## N-acyl-aliphatic-L-amino acid amidohydrolase (ACY1), Bos taurus

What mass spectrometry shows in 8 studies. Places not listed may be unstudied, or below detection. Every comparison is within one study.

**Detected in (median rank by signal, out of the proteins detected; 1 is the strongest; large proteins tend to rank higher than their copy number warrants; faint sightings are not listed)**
- kidney; no. 76 of 5200 (1 study)
- submandibular gland; no. 400 of 3100 (1 study)
- skeletal muscle; no. 380 of 940 (1 study)
- anterior pituitary; no. 1100 of 3800 (1 study)
- granulosa cells; no. 1900 of 4100 (1 study)
- testis; no. 2200 of 4400 (1 study)
- arcuate nucleus; no. 3000 of 4300 (1 study)

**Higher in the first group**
- conventional differentiation medium vs undifferentiated myoblasts in myoblast medium — primary bovine myoblast lines derived from skeletal muscle and expanded in culture — 2× (n=2)